# MGAL_10B044664 aldehyde dehydrogenase (NAD(+)) in Mytilus galloprovincialis

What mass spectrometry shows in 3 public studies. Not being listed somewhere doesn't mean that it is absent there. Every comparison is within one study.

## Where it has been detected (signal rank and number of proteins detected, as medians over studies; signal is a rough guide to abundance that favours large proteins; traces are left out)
- oocytes — #85 of 2700 (1 study)
- gill — #180 of 3600 (1 study)
- hemocytes — #110 of 1100 (1 study)